Glycine max LOC100788043 – Leghemoglobin reductase

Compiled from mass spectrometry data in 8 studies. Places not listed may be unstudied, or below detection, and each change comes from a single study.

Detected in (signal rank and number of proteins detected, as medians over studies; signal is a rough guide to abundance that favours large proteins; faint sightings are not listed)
* leaf | rank 130 of 1800 (4 studies, 39 to 250)
* radicle | rank 180 of 3100 (1 study)
* leaf (Glycine max with Tetranychus urticae) | rank 130 of 840 (1 study)
* alternative protein food | rank 660 of 4300 (1 study)
* seed | rank 800 of 3500 (1 study)
* root | rank 1100 of 5500 (1 study)